# Ixodes ricinus A0A147BKD0, Putative vitellogenin 2

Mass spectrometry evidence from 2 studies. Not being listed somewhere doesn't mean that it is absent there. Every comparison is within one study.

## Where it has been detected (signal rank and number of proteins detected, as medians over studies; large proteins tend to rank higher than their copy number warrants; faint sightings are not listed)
eggs [rank 1 of 210 (1 study)]

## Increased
4 days after detachment vs unfed, in midgut of adult female Ixodes ricinus ticks: quantified only in 4 days after detach (n=3)
6 days after detachment vs unfed, in midgut of adult female Ixodes ricinus ticks: quantified only in 6 days after detach (n=3)
11 days after detachment vs unfed, in midgut of adult female Ixodes ricinus ticks: quantified only in 11 days after detach (n=3)